**Protein argonaute (alg-2), Caenorhabditis elegans**

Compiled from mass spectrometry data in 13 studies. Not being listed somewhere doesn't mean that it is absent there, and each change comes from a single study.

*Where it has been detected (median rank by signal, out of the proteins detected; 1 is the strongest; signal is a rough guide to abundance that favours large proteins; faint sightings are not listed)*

- embryo [#320 of 1900 (1 study)]
- young adult [#1500 of 4900 (1 study)]
- whole animal [#1900 of 5000 (3 studies, 1600 to 2200)]
- whole organism [#1900 of 4500 (3 studies, 1200 to 2200)]
- larva [#1700 of 3300 (1 study)]
- whole body [#2100 of 5100 (3 studies, 1900 to 2900)]
- dauer larva [#2100 of 3100 (1 study)]

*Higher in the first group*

- insoluble protein aggregates from Caenorhabditis elegans; day 6 vs day 0, wild type: 2.4x (n=3)
- whole adult Caenorhabditis elegans worms fed E. coli HT115; adult day 12 vs adult day 2, both control RNAi: 1.9x (n=5)

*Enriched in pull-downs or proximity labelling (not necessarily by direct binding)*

- oligo(dT) pull-downs from young adult wild-type Caenorhabditis elegans worms; UV-crosslinked vs non-crosslinked oligo(dT) capture, wild type: 190x (n=2)
- oligo(dT) pull-downs from young adult vhl-1(ok161) mutant Caenorhabditis elegans worms; UV-crosslinked vs non-crosslinked oligo(dT) capture, vhl-1(ok161) mutant: 16x (n=2)